## Nucleoporin SEH1 (SEH1L) in Homo sapiens [Q96EE3] (entries 1 to 251 of 755)

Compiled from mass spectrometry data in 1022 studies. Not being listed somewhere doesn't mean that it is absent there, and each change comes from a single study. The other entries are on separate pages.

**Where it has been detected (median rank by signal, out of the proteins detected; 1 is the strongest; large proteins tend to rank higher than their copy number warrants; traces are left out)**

- head and neck squamous cell carcinoma tumor; rank 250 of 9200 (1 study)
- HEK293T cells (Homo sapiens with Severe acute respiratory syndrome coronavirus 2); rank 640 of 5200 (1 study)
- OV231 cells; rank 810 of 7200 (1 study)
- OV81.2 cells; rank 820 of 7200 (1 study)
- Hep3B2.1-7 cells; rank 830 of 6600 (1 study)
- TIG-3 cells; rank 930 of 6700 (1 study)
- 1321N1 cells; rank 1200 of 11000 (1 study)
- brain organoids (Homo sapiens with Oropouche virus); rank 860 of 5200 (1 study)
- PEO1 cells; rank 980 of 6300 (1 study)
- T2 cells; rank 890 of 4700 (1 study)
- ovarian clear cell carcinoma cells; rank 1000 of 6100 (1 study)
- SNU-C5 cells (Homo sapiens with Escherichia coli); rank 1300 of 9100 (1 study)
- SNU-423 cells; rank 1100 of 6600 (1 study)
- N/TERT-1 keratinocytes; rank 1100 of 6900 (1 study)
- MEG-01 cells; rank 1200 of 7300 (2 studies, 890 to 1500)
- GSC456 glioblastoma stem cells; rank 1200 of 7000 (1 study)
- HCCLM3 cells; rank 1100 of 5800 (1 study)
- QBI-293 cells; rank 1200 of 7000 (1 study)
- LUHMES cells; rank 1000 of 4700 (2 studies, 950 to 1100)
- 293T cells (Homo sapiens with Severe acute respiratory syndrome coronavirus 2); rank 1300 of 7600 (1 study)
- acute myeloid leukemia cells; rank 1000 of 4300 (1 study)
- SNU-C5 cells; rank 1400 of 8000 (1 study)
- renal proximal tubular epithelial cells (Homo sapiens with BK polyomavirus); rank 1300 of 7500 (1 study)
- Ewing sarcoma cells; rank 1300 of 7300 (1 study)
- mammary xenograft tumor (Homo sapiens with Mus musculus); rank 1400 of 8100 (1 study)
- HAP1 cells; rank 1300 of 7000 (12 studies, middle half 1100 to 1600)
- 1BR3-hTERT cells; rank 1400 of 7400 (1 study)
- renal proximal tubular epithelial cells; rank 1400 of 7500 (1 study)
- KBM-7 cells; rank 1400 of 7500 (1 study)
- C-28/I2 cells; rank 1000 of 3800 (1 study)
- 293T cells; rank 1200 of 5400 (2 studies, 1100 to 1300)
- embryoid bodies; rank 1400 of 7200 (1 study)
- cervical squamous cell carcinoma cells; rank 1300 of 6300 (1 study)
- colon cancer cells; rank 1300 of 6100 (1 study)
- OVCAR-3 cells; rank 1500 of 8700 (2 studies, 890 to 2200)
- urothelial cells (Homo sapiens with BK polyomavirus); rank 1400 of 7500 (1 study)
- HaCaT cells (Homo sapiens with Human alphaherpesvirus 1); rank 1300 of 5800 (1 study)
- Huh7 cells (Homo sapiens with MERS coronavirus); rank 1400 of 6900 (1 study)
- LS180 cells; rank 1700 of 11000 (1 study)
- bladder cancer cell lines; rank 1200 of 4900 (1 study)
- RH36 cells; rank 1100 of 4300 (1 study)
- urothelial cells; rank 1500 of 7500 (1 study)
- KYSE-270 cells; rank 1600 of 8300 (1 study)
- CD8+ CAR-T cells; rank 1400 of 6400 (1 study)
- LNCaP AI cells; rank 1400 of 6700 (1 study)
- CD4+ T cells; rank 1500 of 7700 (3 studies, 1100 to 3000)
- memory T cells; rank 1300 of 5500 (1 study)
- RT-112 cells; rank 920 of 2600 (2 studies, 640 to 1200)
- LM3 cells; rank 1300 of 5300 (1 study)
- peripheral blood AML blasts; rank 1400 of 5500 (1 study)
- iPSC-derived cardiac cells; rank 1500 of 6800 (1 study)
- trophectoderm-like cells; rank 1700 of 8600 (1 study)
- JeKo-1 cells; rank 1400 of 5500 (1 study)
- CD4+ CAR-T cells; rank 1300 of 5100 (1 study)
- RKO cells; rank 1400 of 5900 (7 studies, 840 to 2600)
- THP-1 cells (Homo sapiens with Semliki Forest virus); rank 1300 of 4900 (1 study)
- low-grade serous ovarian cancer cells; rank 1100 of 3400 (1 study)
- LS174T cells; rank 1300 of 4700 (2 studies, 890 to 1700)
- U2OS cells; rank 1300 of 4800 (20 studies, middle half 1000 to 2000)
- HSMM-C3 cells; rank 1200 of 4100 (1 study)
- SU.86.86 cells; rank 1700 of 7900 (1 study)
- Flp-In T-REx 293 cells; rank 1800 of 8300 (1 study)
- prostate cancer cells; rank 1800 of 8400 (2 studies, 1400 to 2200)
- NALM-6 cells; rank 1800 of 8100 (1 study)
- proximal tubular epithelial cells; rank 1600 of 6400 (1 study)
- colorectal cancer organoids; rank 1500 of 6200 (3 studies, 960 to 2500)
- THP-1 macrophages (Homo sapiens with Vaccinia virus); rank 1700 of 7200 (1 study)
- SW620 cells; rank 1600 of 6500 (5 studies, 1500 to 1900)
- SW1710 cells; rank 980 of 2500 (1 study)
- BT12 cells; rank 950 of 2400 (1 study)
- induced hepatocytes; rank 1500 of 5900 (1 study)
- giant cell tumor of bone cells; rank 1700 of 7000 (1 study)
- K562 cells; rank 1500 of 6000 (22 studies, middle half 1100 to 1800)
- naive T cells; rank 1500 of 5400 (1 study)
- HaCaT cells; rank 1500 of 5800 (5 studies, 530 to 2700)
- SW480 cells; rank 1600 of 6700 (8 studies, middle half 1500 to 1900)
- SF188 cells; rank 1000 of 2800 (1 study)
- peripheral blood leukocytes; rank 1300 of 4100 (1 study)
- SK-N-BE(2)-C cells; rank 1400 of 4700 (1 study)
- PSN1 cells; rank 1900 of 8900 (1 study)
- MCF7 and T47D cells; rank 1700 of 7400 (1 study)
- MO3.13 cells; rank 1000 of 2400 (2 studies, 840 to 1200)
- NCI-H660 cells; rank 2000 of 9500 (1 study)
- CCRF-CEM cells; rank 1200 of 3600 (1 study)
- A673 cells; rank 1600 of 5900 (2 studies)
- MOLT-4 cells; rank 1500 of 5600 (2 studies, 1200 to 1800)
- MRC-5 cells (Homo sapiens with Simian adenovirus Y25 with Severe acute respiratory syndrome coronavirus 2); rank 1600 of 5900 (1 study)
- TEX cells; rank 1700 of 6800 (1 study)
- cultured cancer cells; rank 1900 of 8300 (1 study)
- fibroblasts (Homo sapiens with Murine respirovirus); rank 1800 of 7300 (1 study)
- midbrain organoids; rank 1600 of 6300 (1 study)
- synovial membrane; rank 1700 of 7000 (1 study)
- lymphoma cell lines; rank 2000 of 9100 (1 study)
- IMR-32 cells; rank 1200 of 3200 (1 study)
- A549 cells (Homo sapiens with Simian adenovirus Y25 with Severe acute respiratory syndrome coronavirus 2); rank 1700 of 6400 (1 study)
- induced pluripotent stem cells; rank 1800 of 7300 (18 studies, middle half 1500 to 2000)
- MRC-5 cells; rank 1600 of 5900 (1 study)
- T-REx-293 cells; rank 1800 of 7100 (2 studies, 1700 to 1800)
- HMy2.C1R cells; rank 1800 of 7700 (1 study)
- MIA PaCa-2 cells; rank 1600 of 6100 (9 studies, middle half 1600 to 1900)
- osteosarcoma cells; rank 1800 of 7100 (1 study)
- lentoid bodies; rank 2000 of 8700 (1 study)
- SK-N-BE(2) cells (Homo sapiens with Human alphaherpesvirus 3); rank 1600 of 5600 (1 study)
- neuroblastoma cells; rank 1300 of 3800 (1 study)
- lung adenocarcinoma cells; rank 1800 of 7100 (2 studies, 1200 to 2400)
- GAMG cells; rank 1800 of 7000 (2 studies, 1300 to 2200)
- T-ALL cells; rank 1800 of 7500 (1 study)
- HBLAK cells; rank 1100 of 2400 (1 study)
- VM-Cub-1 cells; rank 1100 of 2400 (1 study)
- LS1034 cells; rank 1900 of 7900 (1 study)
- U1 cells (Homo sapiens with Human immunodeficiency virus 1); rank 1700 of 6400 (1 study)
- iPSC-derived neural cells; rank 2000 of 8300 (1 study)
- 1411H cells; rank 990 of 2100 (1 study)
- SEM cells; rank 2000 of 8100 (1 study)
- pluripotent stem cells; rank 1600 of 5600 (1 study)
- HFFF-TERT fibroblasts (Homo sapiens with human cytomegalovirus); rank 1900 of 7300 (1 study)
- Huh7 cells; rank 1900 of 7200 (11 studies, middle half 1600 to 2900)
- HT-29 cells; rank 1800 of 7100 (6 studies, 1100 to 3000)
- RD cells; rank 1900 of 7700 (2 studies, 1500 to 2400)
- P12-ICHIKAWA cells; rank 1300 of 3300 (1 study)
- A549-hACE2 cells (Homo sapiens with Severe acute respiratory syndrome coronavirus 2); rank 1800 of 6700 (1 study)
- KARPAS-45 cells; rank 1300 of 3400 (1 study)
- A549 cells (Homo sapiens with Influenza A virus); rank 1900 of 7100 (4 studies, 1500 to 3700)
- PEER cells; rank 1300 of 3400 (1 study)
- BLM cells; rank 1900 of 7700 (1 study)
- HPNE cells; rank 1600 of 4900 (1 study)
- Patu-T cells; rank 1200 of 2800 (1 study)
- chronic lymphocytic leukemia cells; rank 1400 of 3800 (3 studies, 1400 to 1900)
- double-positive cells; rank 1700 of 5800 (1 study)
- HPAC cells; rank 1700 of 6100 (1 study)
- bone marrow mesenchymal stem cells; rank 1700 of 5500 (2 studies, 1300 to 2000)
- iPSC-derived astrocytes (Homo sapiens with JC polyomavirus); rank 1900 of 7600 (1 study)
- WaGa cells (Homo sapiens with Merkel cell polyomavirus); rank 1400 of 4200 (1 study)
- MOLT-16 cells; rank 1300 of 3400 (1 study)
- neurons; rank 1700 of 5800 (1 study)
- PC-3 and PC-3M cells; rank 1200 of 2600 (1 study)
- ChiPS4 cells; rank 1400 of 3900 (1 study)
- thymus; rank 1300 of 3100 (1 study)
- HEK293 cells; rank 1800 of 6000 (44 studies, middle half 1500 to 2100)
- BT-549 cells; rank 1900 of 7000 (3 studies, 1900 to 2100)
- Calu-3 cells (Homo sapiens with Severe acute respiratory syndrome coronavirus 2); rank 2000 of 7400 (4 studies, 1400 to 3100)
- mobilized peripheral blood CD34+ cells; rank 2100 of 8300 (1 study)
- ALL-SIL cells; rank 1300 of 3300 (1 study)
- Jurkat cells; rank 1800 of 6300 (16 studies, middle half 1200 to 2300)
- CD34+ bone marrow cells; rank 1500 of 4100 (1 study)
- BT-20 cells; rank 2100 of 8100 (1 study)
- HepAD38 cells; rank 1500 of 4400 (1 study)
- HUVEC-CS cells; rank 1800 of 5900 (1 study)
- SK-MEL-2 cells; rank 1900 of 6600 (1 study)
- H460 cells; rank 1600 of 4800 (2 studies, 1300 to 1900)
- HPAF-II cells; rank 1600 of 4900 (1 study)
- BxPC-3 cells; rank 1400 of 3400 (2 studies, 1300 to 1400)
- HEK293A cells; rank 1500 of 4400 (1 study)
- MelJuSo cells; rank 1700 of 5000 (2 studies, 1500 to 1800)
- A549-hACE2 cells; rank 1900 of 6700 (1 study)
- astrocytes (Homo sapiens with Human immunodeficiency virus 1 with Severe acute respiratory syndrome coronavirus 2); rank 1800 of 5600 (1 study)
- H4 cells; rank 1700 of 5100 (1 study)
- A431 cells; rank 2100 of 8000 (2 studies, 2000 to 2200)
- SUP-T1 cells; rank 1300 of 3100 (1 study)
- pancreatic tumor; rank 2100 of 8200 (2 studies, 2100 to 2200)
- HL-60 cells; rank 1800 of 5500 (4 studies, 1100 to 1900)
- NLF cells; rank 1400 of 3600 (1 study)
- neural progenitor cells; rank 2000 of 7300 (3 studies, 1900 to 2500)
- Flp-In 293 cells; rank 2100 of 7700 (1 study)
- LOUCY cells; rank 1400 of 3600 (1 study)
- luminal progenitor cells; rank 1800 of 5800 (1 study)
- cultured adipocytes; rank 1800 of 6000 (1 study)
- ERα-CALUX cells; rank 1600 of 4700 (1 study)
- pericytes; rank 1900 of 6500 (1 study)
- SK-N-SH cells (Homo sapiens with Japanese encephalitis virus); rank 1300 of 3200 (1 study)
- glioma stem cells; rank 2000 of 7000 (3 studies, 1700 to 2100)
- SK-N-SH cells (Homo sapiens with West Nile virus); rank 1400 of 3200 (1 study)
- limbal epithelial stem cells; rank 1500 of 4100 (1 study)
- U937 cells; rank 1800 of 5400 (6 studies, 1500 to 2200)
- peripheral blood leukemia cells; rank 1800 of 5600 (3 studies, 1300 to 1800)
- bone marrow plasma cells; rank 1900 of 5900 (1 study)
- iPSC-derived retinal pigment epithelium; rank 2100 of 7600 (1 study)
- Caco-2 cells (Homo sapiens with Severe acute respiratory syndrome coronavirus 2); rank 1700 of 5100 (4 studies, 1600 to 1900)
- SCC13 cells; rank 1600 of 4400 (1 study)
- prostate cancer organoids; rank 2100 of 7100 (1 study)
- NT2-D1 cells; rank 1700 of 4800 (1 study)
- retinal pigment epithelium; rank 2100 of 7100 (1 study)
- OE33 cells; rank 1700 of 4600 (2 studies, 1300 to 2000)
- SK-N-SH cells; rank 1400 of 3300 (1 study)
- Merkel cell carcinoma xenograft tumor (Homo sapiens with Mus musculus); rank 2500 of 11000 (1 study)
- osteoblasts; rank 2100 of 7100 (1 study)
- telencephalic organoids; rank 1900 of 5900 (1 study)
- HBEC3-KT cells; rank 1700 of 4600 (1 study)
- embryonic stem cells; rank 2100 of 7100 (6 studies, 1200 to 3200)
- SW480 and SW620 cells; rank 1500 of 3700 (1 study)
- D283 Med cells; rank 2400 of 9600 (1 study)
- Huh7 cells (Homo sapiens with SARS coronavirus); rank 2000 of 6500 (1 study)
- U251 cells; rank 1800 of 5400 (3 studies, 1700 to 3400)
- NB1 cells; rank 2300 of 8300 (2 studies, 1900 to 2600)
- A549 cells (Homo sapiens with Human adenovirus C serotype 5); rank 1900 of 5600 (1 study)
- LNCaP cells; rank 1900 of 6000 (7 studies, 1200 to 2300)
- MKL-1 cells (Homo sapiens with Merkel cell polyomavirus); rank 1600 of 3900 (1 study)
- monocytes; rank 1300 of 2800 (1 study)
- LPS141 cells; rank 2000 of 6600 (1 study)
- Capan-2 cells; rank 1800 of 4900 (1 study)
- HCT116 cells; rank 1800 of 5400 (32 studies, middle half 1700 to 2300)
- AsPC-1 cells; rank 1800 of 5300 (2 studies, 1700 to 2000)
- iPSC-derived neuronal cells; rank 2200 of 7600 (1 study)
- astrocytes (Homo sapiens with Severe acute respiratory syndrome coronavirus 2); rank 1900 of 5600 (1 study)
- N/TERT keratinocytes; rank 1700 of 4700 (1 study)
- QH cells; rank 1500 of 3500 (1 study)
- cerebral organoids; rank 2000 of 6100 (7 studies, 1600 to 2700)
- PeTa cells; rank 1500 of 3700 (1 study)
- MDA-MB-231 cells; rank 1700 of 4700 (29 studies, middle half 1700 to 2300)
- UM-UC-3 cells; rank 1600 of 4100 (2 studies, 1300 to 2000)
- HPB-ALL cells; rank 1400 of 3200 (1 study)
- THP-1 macrophages; rank 1800 of 4900 (7 studies, 1300 to 2900)
- HSB-2 cells; rank 1500 of 3300 (1 study)
- HFFF-TERT fibroblasts (Homo sapiens with Human betaherpesvirus 5); rank 2100 of 7000 (2 studies)
- kidney tubular epithelial cells; rank 2400 of 9200 (1 study)
- CD34+ hematopoietic stem/progenitor cells; rank 2100 of 7000 (1 study)
- NCI-H1568 cells; rank 2200 of 7200 (1 study)
- Huh7 cells (Homo sapiens with Severe acute respiratory syndrome coronavirus 2); rank 2000 of 5900 (2 studies, 1300 to 2700)
- CD4+CCR6+ T cells; rank 1800 of 5000 (1 study)
- HLE-B3 cells; rank 1700 of 4600 (1 study)
- leukemic stem/progenitor cells; rank 2300 of 7800 (1 study)
- olfactory neuroepithelial cells; rank 1400 of 2900 (1 study)
- PC-3 cells; rank 2100 of 6400 (9 studies, middle half 2000 to 2500)
- SH-SY5Y cells; rank 2200 of 7300 (14 studies, middle half 1700 to 2600)
- SW1990 cells; rank 2200 of 7000 (1 study)
- mesangial cells; rank 2100 of 6800 (1 study)
- valve interstitial cells; rank 2300 of 7600 (1 study)
- H1299 cells; rank 2200 of 7300 (3 studies, 2100 to 2600)
- HK-2 cells; rank 1800 of 4600 (2 studies, 1700 to 1800)
- WM239A cells; rank 2200 of 7200 (1 study)
- H1792 cells; rank 1400 of 2900 (1 study)
- AMO-1 cells; rank 1900 of 5300 (1 study)
- organotypic epidermis; rank 2100 of 6700 (1 study)
- tumor pericytes; rank 2000 of 5600 (1 study)
- BJ-5ta cells; rank 2100 of 6400 (1 study)
- NIH:OVCAR-3 cells; rank 1800 of 4900 (1 study)
- pancreatic duct-like organoids; rank 1900 of 5200 (2 studies, 1600 to 2100)
- MDA-MB-468 cells; rank 2000 of 5600 (5 studies, 1600 to 2700)
- SK-MEL-28 cells; rank 2200 of 7000 (2 studies, 2000 to 2400)
- A2780 cells; rank 2300 of 7300 (3 studies, 1700 to 2400)
- Mono-Mac-6 cells; rank 2000 of 6000 (1 study)
- pancreatic cancer cells; rank 2100 of 6300 (3 studies, 1500 to 2800)
- A1847 cells; rank 1800 of 4400 (1 study)
- glioblastoma stem cells; rank 1400 of 2900 (2 studies, 1300 to 1600)
- iPSC-derived microglia; rank 2200 of 6700 (2 studies, 2100 to 2300)
- peripheral blood mononuclear cells; rank 2100 of 6100 (4 studies, 1400 to 3600)
- hematopoietic stem cells; rank 1600 of 3500 (1 study)
- OCI-Ly1 cells; rank 2400 of 7900 (1 study)
- choroid plexus organoids; rank 2100 of 6300 (1 study)
- skeletal muscle; rank 1900 of 4900 (2 studies, 630 to 3100)
- K029A cells; rank 2200 of 6600 (1 study)